# ITM2B Integral membrane protein 2B in Bos taurus [Q3T0P7]

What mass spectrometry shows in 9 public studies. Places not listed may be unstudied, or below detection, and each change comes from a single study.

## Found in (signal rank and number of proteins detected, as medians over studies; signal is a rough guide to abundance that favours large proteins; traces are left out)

* myoblasts | no. 420 of 4800 (1 study)
* embryo | no. 700 of 1700 (1 study)
* vitreous humor | no. 730 of 1200 (1 study)
* blastocyst | no. 1100 of 2300 (1 study)
* sperm | no. 1000 of 1700 (1 study)
* testis | no. 2400 of 4400 (1 study)
* rumen epithelium | no. 2000 of 3000 (1 study)
* granulosa cells | no. 2600 of 4100 (1 study)
* kidney | no. 3000 of 5200 (1 study)